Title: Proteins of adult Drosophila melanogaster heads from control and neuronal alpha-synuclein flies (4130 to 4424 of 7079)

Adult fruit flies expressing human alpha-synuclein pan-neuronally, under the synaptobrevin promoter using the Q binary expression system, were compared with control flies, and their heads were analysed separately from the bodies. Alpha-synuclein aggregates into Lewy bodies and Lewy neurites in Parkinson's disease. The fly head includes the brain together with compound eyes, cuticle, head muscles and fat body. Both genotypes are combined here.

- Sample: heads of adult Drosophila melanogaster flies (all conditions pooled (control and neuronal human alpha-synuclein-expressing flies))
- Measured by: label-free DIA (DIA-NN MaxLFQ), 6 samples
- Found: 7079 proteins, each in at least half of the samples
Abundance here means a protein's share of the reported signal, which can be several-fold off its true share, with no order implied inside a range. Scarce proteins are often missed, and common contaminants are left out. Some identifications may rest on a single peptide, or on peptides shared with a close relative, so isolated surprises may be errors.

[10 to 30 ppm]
{"symbol": "62D9.a", "protein name": "GH16463p"}
{"symbol": 6959, "protein name": "Uncharacterized protein, isoform A"}
{"symbol": "Acbp1", "protein name": "Acyl-CoA binding protein 1, isoform A"}
{"symbol": "Ack", "protein name": "Activated Cdc42 kinase Ack"}
{"symbol": "Ada", "protein name": "Adenosine deaminase-like protein"}
{"symbol": "Adck1", "protein name": "AarF domain-containing kinase 1"}
{"symbol": "Adcy1", "protein name": "Adenylate cyclase 1"}
{"symbol": "Alg12", "protein name": "Dol-P-Man:Man(7)GlcNAc(2)-PP-Dol alpha-1,6-mannosyltransferase"}
{"symbol": "alpha-Catr", "protein name": "Alpha-catenin related, isoform C"}
{"symbol": "anon-WO0242455.53", "protein name": "Uncharacterized protein, isoform D"}
{"symbol": "Ar7", "protein name": "FI19917p1"}
{"symbol": "Arfrp1", "protein name": "ADP-ribosylation factor related protein 1"}
{"symbol": "Art4", "protein name": "Probable histone-arginine methyltransferase CARMER"}
{"symbol": "Atu", "protein name": "Another transcription unit protein"}
{"symbol": "aux", "protein name": "Auxilin, isoform A"}
{"symbol": "Axs", "protein name": "Anoctamin"}
{"symbol": "BcDNA:LD06317", "protein name": "GEO05053p1"}
{"symbol": "BcDNA:LP01642", "protein name": "GEO09033p1"}
{"symbol": "BcDNA:RE30346", "protein name": "Uncharacterized protein, isoform C"}
{"symbol": "beat-IV", "protein name": "Beaten path IV, isoform B"}
{"symbol": "Best1", "protein name": "Bestrophin 1, isoform C"}
{"symbol": "Best2", "protein name": "Bestrophin 2"}
{"symbol": "Bet1", "protein name": "Blocked early in transport 1, isoform A"}
{"symbol": "BNIP3", "protein name": "BNIP3, isoform A"}
{"symbol": "bon", "protein name": "Bonus, isoform C"}
{"symbol": "ca", "protein name": "Claret, isoform A"}
{"symbol": "Ca-alpha1T", "protein name": "Ca[2+]-channel protein alpha[[1]] subunit T, isoform F"}
{"symbol": "CAH5", "protein name": "Carbonic anhydrase"}
{"symbol": "cbc", "protein name": "Protein CLP1 homolog"}
{"symbol": "Cda5", "protein name": "Chitin deacetylase-like 5, isoform B"}
{"symbol": "Cen", "protein name": "Centrocortin, isoform A"}
{"symbol": "CenB1A", "protein name": "Centaurin beta 1A"}
{"symbol": "CG-6428", "protein name": "Asparaginase"}
{"symbol": "CG1218", "protein name": "Histone PARylation factor 1-like"}
{"symbol": "CG12258", "protein name": "LD33178p"}
{"symbol": "CG13096", "protein name": "Ribosomal L1 domain-containing protein CG13096"}
{"symbol": "CG15207", "protein name": "Uncharacterized protein, isoform A"}
{"symbol": "CG15774", "protein name": "FI04818p"}
{"symbol": "CG31915", "protein name": "Glycosyltransferase 25 family member"}
{"symbol": "CG3224", "protein name": "Zinc finger protein 593 homolog"}
{"symbol": "CG32780", "protein name": "Oligopeptide transporter 1"}
{"symbol": "CG3376-RA", "protein name": "Sphingomyelin phosphodiesterase"}
{"symbol": "CG3556", "protein name": "Uncharacterized protein CG3556"}
{"symbol": "CG4831", "protein name": "Uncharacterized protein, isoform E"}
{"symbol": "CG5316", "protein name": "Aprataxin-like protein"}
{"symbol": "CG5521", "protein name": "Probable Rho GTPase-activating protein CG5521"}
{"symbol": "CG5741", "protein name": "Uncharacterized protein, isoform G"}
{"symbol": "CG6179", "protein name": "Nitric oxide synthase-interacting protein homolog"}
{"symbol": "CG6693", "protein name": "J domain-containing protein CG6693"}
{"symbol": "CG7860", "protein name": "Probable isoaspartyl peptidase/L-asparaginase CG7860"}
{"symbol": "CG9286", "protein name": "Protein BCCIP homolog"}
{"symbol": "cg9346", "protein name": "U2 snRNP-associated SURP motif-containing protein"}
{"symbol": "CG9776", "protein name": "Zinc finger matrin-type protein CG9776"}
{"symbol": "CG9798", "protein name": "Elongation of very long chain fatty acids protein"}
{"symbol": "chico", "protein name": "Insulin receptor substrate 1"}
{"symbol": "chrb", "protein name": "Protein charybde"}
{"symbol": "Cht6", "protein name": "Chitinase 6, isoform C"}
{"symbol": "Clbn", "protein name": "Ribosome quality control complex subunit NEMF homolog"}
{"symbol": "cn", "protein name": "Kynurenine 3-monooxygenase"}
{"symbol": "Cngl", "protein name": "Cyclic nucleotide-gated ion channel-like, isoform E"}
{"symbol": "Cog1", "protein name": "Conserved oligomeric Golgi complex subunit 1"}
{"symbol": "Cog6", "protein name": "Conserved oligomeric Golgi complex subunit 6"}
{"symbol": "Cog7", "protein name": "Conserved oligomeric Golgi complex subunit 7"}
{"symbol": "Cog8", "protein name": "Conserved oligomeric Golgi complex subunit 8"}
{"symbol": "Cpr65Ax1", "protein name": "Cuticular protein 65Ax1"}
{"symbol": "Cpr97Ea", "protein name": "Cuticular protein 97Ea, isoform A"}
{"symbol": "CRIF", "protein name": "39S ribosomal protein L59, mitochondrial"}
{"symbol": "CT18477", "protein name": "GH08155p"}
{"symbol": "CT34370", "protein name": "LD29159p"}
{"symbol": "CT34848", "protein name": "Uncharacterized protein, isoform A"}
{"symbol": "Ctr1B", "protein name": "Copper transporter"}
{"symbol": "Cyp4e3", "protein name": "Cytochrome P450 4e3"}
{"symbol": "Cyp4s3", "protein name": "Probable cytochrome P450 4s3"}
{"symbol": "Cyp6a14", "protein name": "Probable cytochrome P450 6a14"}
{"symbol": "Cyp9b1", "protein name": "Cytochrome P450 9b1"}
{"symbol": "CysRS-m", "protein name": "Cysteinyl-tRNA synthetase"}
{"symbol": "D19A", "protein name": "D19A"}
{"symbol": "D19B", "protein name": "D19B"}
{"symbol": "Deaf1", "protein name": "Deformed epidermal autoregulatory factor 1"}
{"symbol": "Dgat2", "protein name": "Acyltransferase"}
{"symbol": "Dis3l2", "protein name": "Dis3 like 3'-5' exoribonuclease 2, isoform C"}
{"symbol": "Dmel\\CG10376", "protein name": "SD03870p"}
{"symbol": "Dmel\\CG10508", "protein name": "Uncharacterized protein, isoform K"}
{"symbol": "Dmel\\CG10600", "protein name": "Uncharacterized protein, isoform B"}
{"symbol": "Dmel\\CG10680", "protein name": "RH02620p"}
{"symbol": "Dmel\\CG11044", "protein name": "F-box domain-containing protein"}
{"symbol": "Dmel\\CG11069", "protein name": "LD11139p"}
{"symbol": "Dmel\\CG11095", "protein name": "LP09908p"}
{"symbol": "Dmel\\CG11110", "protein name": "Mitochondrial inner membrane protease subunit 2"}
{"symbol": "Dmel\\CG11178", "protein name": "LD19061p"}
{"symbol": "Dmel\\CG11279", "protein name": "GEO07182p1"}
{"symbol": "Dmel\\CG12123", "protein name": "GH02722p"}
{"symbol": "Dmel\\CG1227", "protein name": "non-specific serine/threonine protein kinase"}
{"symbol": "Dmel\\CG1265", "protein name": "Solute carrier family 66 member 3"}
{"symbol": "Dmel\\CG12811", "protein name": "IP06524p"}
{"symbol": "Dmel\\CG12851", "protein name": "FI18184p1"}
{"symbol": "Dmel\\CG12883", "protein name": "IP04131p"}
{"symbol": "Dmel\\CG13026", "protein name": "Uncharacterized protein, isoform B"}
{"symbol": "Dmel\\CG13670", "protein name": "IP09562p"}
{"symbol": "Dmel\\CG13698", "protein name": "GH19567p"}
{"symbol": "Dmel\\CG13917", "protein name": "GH15728p"}
{"symbol": "Dmel\\CG14778", "protein name": "Protein sym1"}
{"symbol": "Dmel\\CG15343", "protein name": "Pyridoxal 5'-phosphate synthase"}
{"symbol": "Dmel\\CG15369", "protein name": "GEO12084p1"}
{"symbol": "Dmel\\CG15602", "protein name": "IP09819p"}
{"symbol": "Dmel\\CG15772", "protein name": "GH18971p"}
{"symbol": "Dmel\\CG15803", "protein name": "Uncharacterized protein, isoform C"}
{"symbol": "Dmel\\CG17266", "protein name": "Peptidyl-prolyl cis-trans isomerase"}
{"symbol": "Dmel\\CG1951", "protein name": "LD39455p"}
{"symbol": "Dmel\\CG2540", "protein name": "Gamma-glutamylcyclotransferase"}
{"symbol": "Dmel\\CG2641", "protein name": "FI24305p1"}
{"symbol": "Dmel\\CG2794", "protein name": "PfkB domain-containing protein"}
{"symbol": "Dmel\\CG2926", "protein name": "PHD and RING finger domain-containing protein 1"}
{"symbol": "Dmel\\CG31268", "protein name": "Uncharacterized protein, isoform A"}
{"symbol": "Dmel\\CG31635", "protein name": "Uncharacterized protein, isoform C"}
{"symbol": "Dmel\\CG32085", "protein name": "FI04525p"}
{"symbol": "Dmel\\CG32109", "protein name": "RE60105p"}
{"symbol": "Dmel\\CG33120", "protein name": "GH11223p"}
{"symbol": "Dmel\\CG33296", "protein name": "Uncharacterized protein, isoform B"}
{"symbol": "Dmel\\CG3505", "protein name": "CLIP domain-containing serine protease"}
{"symbol": "Dmel\\CG42329", "protein name": "NRF domain-containing protein"}
{"symbol": "Dmel\\CG42361", "protein name": "Uncharacterized protein"}
{"symbol": "Dmel\\CG4822", "protein name": "FI05267p"}
{"symbol": "Dmel\\CG5001", "protein name": "FI02090p"}
{"symbol": "Dmel\\CG5114", "protein name": "Uncharacterized protein, isoform B"}
{"symbol": "Dmel\\CG6024", "protein name": "Lost and found, isoform G"}
{"symbol": "Dmel\\CG6282", "protein name": "Uncharacterized protein, isoform D"}
{"symbol": "Dmel\\CG6293", "protein name": "LD30822p"}
{"symbol": "Dmel\\CG6321", "protein name": "LD15494p"}
{"symbol": "Dmel\\CG6340", "protein name": "GH25653p"}
{"symbol": "Dmel\\CG7115", "protein name": "Uncharacterized protein, isoform A"}
{"symbol": "Dmel\\CG7130", "protein name": "GEO11142p1"}
{"symbol": "Dmel\\CG7191", "protein name": "HL01609p"}
{"symbol": "Dmel\\CG7560", "protein name": "Methylenetetrahydrofolate reductase (NAD(P)H)"}
{"symbol": "Dmel\\CG7829", "protein name": "trypsin"}
{"symbol": "Dmel\\CG8441", "protein name": "LD38910p"}
{"symbol": "Dmel\\CG8516", "protein name": "Uncharacterized protein"}
{"symbol": "Dmel\\CG8539", "protein name": "FI17864p1"}
{"symbol": "Dmel\\CG9205", "protein name": "LD10220p"}
{"symbol": "Dmel\\CG9444", "protein name": "Uncharacterized protein, isoform A"}
{"symbol": "Dmel\\CG9449", "protein name": "Uncharacterized protein, isoform F"}
{"symbol": "Dmel\\CG9536", "protein name": "LD47671p"}
{"symbol": "Dmel\\CG9586", "protein name": "Coiled-coil domain-containing protein 43"}
{"symbol": "Dmel\\CG9915", "protein name": "Uncharacterized protein, isoform B"}
{"symbol": "Dnz1", "protein name": "Palmitoyltransferase"}
{"symbol": "dpr7", "protein name": "Defective proboscis extension response 7, isoform F"}
{"symbol": "dpr8", "protein name": "Defective proboscis extension response 8, isoform A"}
{"symbol": "drongo", "protein name": "Drongo, isoform F"}
{"symbol": "ds", "protein name": "Protein dachsous"}
{"symbol": "E2f2", "protein name": "Transcription factor E2F2"}
{"symbol": "Edc3", "protein name": "Enhancer of mRNA-decapping protein 3"}
{"symbol": "EG:63B12.11", "protein name": "GEO02601p1"}
{"symbol": "egl", "protein name": "Egalitarian, isoform B"}
{"symbol": "Eip93F", "protein name": "Ecdysone-induced protein 93F, isoform C"}
{"symbol": "EMC5", "protein name": "Membrane magnesium transporter"}
{"symbol": "emei", "protein name": "Emei"}
{"symbol": "enc", "protein name": "Protein encore"}
{"symbol": "EP2317", "protein name": "Uncharacterized protein, isoform A"}
{"symbol": "Epg5", "protein name": "Ectopic P granules protein 5 homolog"}
{"symbol": "f-cup", "protein name": "Flyers-cup, isoform F"}
{"symbol": "Fadd", "protein name": "Fas-associated death domain protein"}
{"symbol": "Fbxl4", "protein name": "F box and leucine-rich-repeat gene 4"}
{"symbol": "fidipidine", "protein name": "Coiled-coil domain-containing protein 93"}
{"symbol": "fred", "protein name": "Friend of echinoid, isoform H"}
{"symbol": "galla-1", "protein name": "MIP18 family protein galla-1"}
{"symbol": "gb", "protein name": "GH08870p"}
{"symbol": "Gba1b", "protein name": "Glucosylceramidase"}
{"symbol": "GPHR", "protein name": "Golgi pH regulator"}
{"symbol": "Grip91", "protein name": "Gamma-tubulin complex component 3"}
{"symbol": "HDAC4", "protein name": "Histone deacetylase"}
{"symbol": "Hsc20", "protein name": "Heat shock protein cognate 20"}
{"symbol": "Hsl", "protein name": "Hormone-sensitive lipase, isoform A"}
{"symbol": "Hsp67Ba", "protein name": "Heat shock protein 67B1"}
{"symbol": "htl", "protein name": "Fibroblast growth factor receptor homolog 1"}
{"symbol": "ICA69", "protein name": "GH23156p"}
{"symbol": "inaE", "protein name": "Inactivation no afterpotential E, isoform E"}
{"symbol": "indra", "protein name": "Zinc finger protein indra"}
{"symbol": "IntS11", "protein name": "Integrator complex subunit 11"}
{"symbol": "IPIP", "protein name": "Inositol phosphatase interacting protein, isoform A"}
{"symbol": "jet", "protein name": "Jetlag, isoform A"}
{"symbol": "JYalpha", "protein name": "Sodium/potassium-transporting ATPase subunit alpha"}
{"symbol": "Kat60", "protein name": "Katanin p60 ATPase-containing subunit A1"}
{"symbol": "KdelR", "protein name": "ER lumen protein-retaining receptor"}
{"symbol": "kek5", "protein name": "Kekkon 5, isoform A"}
{"symbol": "l(2)k05819", "protein name": "Lethal (2) k05819, isoform A"}
{"symbol": "Las", "protein name": "Lipoyl synthase, mitochondrial"}
{"symbol": "Liprin-gamma", "protein name": "Liprin-gamma, isoform C"}
{"symbol": "LP06294.5prime", "protein name": "LP17136p"}
{"symbol": "LSm3", "protein name": "U6 snRNA-associated Sm-like protein LSm3"}
{"symbol": "LUBEL", "protein name": "E3 ubiquitin-protein ligase lubel"}
{"symbol": "MAN1", "protein name": "Inner nuclear membrane protein Man1"}
{"symbol": "mcw", "protein name": "SD01558p"}
{"symbol": "MED15", "protein name": "Mediator of RNA polymerase II transcription subunit 15"}
{"symbol": "mib2", "protein name": "RING-type E3 ubiquitin transferase"}
{"symbol": "MICU1", "protein name": "Calcium uptake protein 1 homolog, mitochondrial"}
{"symbol": "mip40", "protein name": "LD06557p"}
{"symbol": "Mipp2", "protein name": "2,3-bisphosphoglycerate 3-phosphatase"}
{"symbol": "Mnr", "protein name": "GH09530p"}
{"symbol": "Mocs3", "protein name": "Adenylyltransferase and sulfurtransferase MOCS3"}
{"symbol": "Mrp4", "protein name": "Multidrug resistance protein 4"}
{"symbol": "mRpL21", "protein name": "Mitochondrial ribosomal protein L21, isoform A"}
{"symbol": "mRpL32", "protein name": "Large ribosomal subunit protein bL32m"}
{"symbol": "mRpL35", "protein name": "Large ribosomal subunit protein bL35m"}
{"symbol": "mRpS28", "protein name": "FI07234p"}
{"symbol": "Mtk", "protein name": "Metchnikowin"}
{"symbol": "mtt", "protein name": "Mangetout, isoform G"}
{"symbol": "Naa40", "protein name": "N-alpha-acetyltransferase 40"}
{"symbol": "nAChRbeta3", "protein name": "Nicotinic acetylcholine receptor beta 3 (Dbeta3) subunit"}
{"symbol": "Naxe", "protein name": "NAD(P)H-hydrate epimerase"}
{"symbol": "Nct", "protein name": "Nicastrin"}
{"symbol": "NdufAF1", "protein name": "Complex I intermediate-associated protein 30, mitochondrial"}
{"symbol": "Nelf-E", "protein name": "Negative elongation factor E"}
{"symbol": "Neos", "protein name": "Neosin, isoform A"}
{"symbol": "Nlg4", "protein name": "Neuroligin 4, isoform F"}
{"symbol": "Nmd3", "protein name": "60S ribosomal export protein NMD3"}
{"symbol": "Noa36", "protein name": "Zinc finger protein 330 homolog"}
{"symbol": "ntc", "protein name": "Protein nutcracker"}
{"symbol": "NtR", "protein name": "NtR, isoform A"}
{"symbol": "Nup153", "protein name": "Nuclear pore complex protein Nup153"}
{"symbol": "Oct-TyrR", "protein name": "Tyramine/octopamine receptor"}
{"symbol": "Octalpha2R", "protein name": "Alpha2-adrenergic-like octopamine receptor, isoform B"}
{"symbol": "opm", "protein name": "Opossum, isoform A"}
{"symbol": "otk2", "protein name": "Off-track2"}
{"symbol": "para", "protein name": "Sodium channel protein para"}
{"symbol": "Pef", "protein name": "GH27120p"}
{"symbol": "PhLP1", "protein name": "Phosducin-like protein 1"}
{"symbol": "PIG-G", "protein name": "GPI ethanolamine phosphate transferase 2"}
{"symbol": "PIG-O", "protein name": "GPI ethanolamine phosphate transferase 3"}
{"symbol": "PIG-U", "protein name": "LD37974p"}
{"symbol": "Pih1D1", "protein name": "PIH1 domain containing 1, isoform D"}
{"symbol": "Polr2L", "protein name": "DNA-directed RNA polymerases I, II, and III subunit RPABC5"}
{"symbol": "Q9VXA9", "protein name": "RE04047p"}
{"symbol": "Rab3-GAP", "protein name": "Rab3 GTPase-activating protein non-catalytic subunit"}
{"symbol": "RabX6", "protein name": "RabX6, isoform B"}
{"symbol": "Ranbp16", "protein name": "Ran-binding protein 16"}
{"symbol": "raw", "protein name": "Raw, isoform A"}
{"symbol": "Rel", "protein name": "Nuclear factor NF-kappa-B p110 subunit"}
{"symbol": "RfC3", "protein name": "Replication factor C subunit 3"}
{"symbol": "Rgk3", "protein name": "Rad, Gem/Kir family member 3, isoform E"}
{"symbol": "rgn", "protein name": "Regeneration, isoform B"}
{"symbol": "rha", "protein name": "Rha"}
{"symbol": "rictor", "protein name": "FI03615p"}
{"symbol": "Rim", "protein name": "Rab3 interacting molecule, isoform F"}
{"symbol": "Rlip", "protein name": "RalA-binding protein 1"}
{"symbol": "Rok", "protein name": "Rho-associated protein kinase"}
{"symbol": "RpL24-like", "protein name": "Probable ribosome biogenesis protein RLP24"}
{"symbol": "Rrp4", "protein name": "Ribosomal RNA-processing protein 4"}
{"symbol": "Rrp42", "protein name": "Ribosomal RNA-processing protein 42"}
{"symbol": "Rsph3", "protein name": "GH13213p"}
{"symbol": "Sbf", "protein name": "SET domain binding factor, isoform A"}
{"symbol": "scaf", "protein name": "Inactive serine protease scarface"}
{"symbol": "Sce", "protein name": "E3 ubiquitin-protein ligase RING1"}
{"symbol": "scro", "protein name": "Scarecrow, isoform A"}
{"symbol": "Sec20", "protein name": "IP18173p"}
{"symbol": "Secp43", "protein name": "tRNA selenocysteine 1-associated protein 1"}
{"symbol": "sev", "protein name": "Protein sevenless"}
{"symbol": "Sin1", "protein name": "Stress-activated map kinase-interacting protein 1"}
{"symbol": "Sirt4", "protein name": "NAD-dependent protein deacylase Sirt4"}
{"symbol": "SLIRP2", "protein name": "GEO11133p1"}
{"symbol": "Slmap", "protein name": "Sarcolemmal membrane-associated protein"}
{"symbol": "sloth1", "protein name": "Ubiquinol-cytochrome c reductase complex assembly factor 5"}
{"symbol": "sosie", "protein name": "RE05274p"}
{"symbol": "spag", "protein name": "RNA polymerase II-associated protein 3"}
{"symbol": "SPARC", "protein name": "BM-40"}
{"symbol": "spir", "protein name": "Protein spire"}
{"symbol": "Spn47C", "protein name": "GH18514p"}
{"symbol": "Spt6", "protein name": "Transcription elongation factor SPT6"}
{"symbol": "Src64B", "protein name": "Tyrosine-protein kinase Src64B"}
{"symbol": "Srx", "protein name": "Sulfiredoxin"}
{"symbol": "Start1", "protein name": "Steroidogenic acute regulatory protein-like"}
{"symbol": "stj", "protein name": "Straightjacket, isoform C"}
{"symbol": "su(Hw)", "protein name": "Zinc finger protein su(Hw)"}
{"symbol": "Sym", "protein name": "Symplekin"}
{"symbol": "Syx6", "protein name": "HL02043p"}
{"symbol": "Taf7", "protein name": "Transcription initiation factor TFIID subunit 7"}
{"symbol": "tamo", "protein name": "Protein tamozhennic"}
{"symbol": "tho2", "protein name": "THO complex subunit 2"}
{"symbol": "Timmdc1", "protein name": "Complex I assembly factor TIMMDC1, mitochondrial"}
{"symbol": "Tnpo-SR", "protein name": "Transportin-3"}
{"symbol": "trx", "protein name": "Histone-lysine N-methyltransferase trithorax"}
{"symbol": "Tsp97E", "protein name": "LD03691p"}
{"symbol": "Ugt36F1", "protein name": "UDP-glucuronosyltransferase"}
{"symbol": "Ulp1", "protein name": "GH15225p"}
{"symbol": "unc-45", "protein name": "FI21225p1"}
{"symbol": "velo", "protein name": "LD13895p"}
{"symbol": "waw", "protein name": "Translation factor waclaw, mitochondrial"}
{"symbol": "Wdr81", "protein name": "GH12955p"}
{"symbol": "wkd", "protein name": "TBC1 domain family member whacked"}
{"symbol": "wtrw", "protein name": "HL04706p"}
{"symbol": "wun", "protein name": "Putative phosphatidate phosphatase"}
{"symbol": "Xpc", "protein name": "DNA repair protein complementing XP-C cells homolog"}
{"symbol": "yin", "protein name": "Peptide transporter family 1"}
{"symbol": "Ype", "protein name": "Protein yippee"}
{"symbol": "Zip99C", "protein name": "Zinc transporter ZIP13 homolog"}
{"symbol": "Ziz", "protein name": "Zizimin, isoform K"}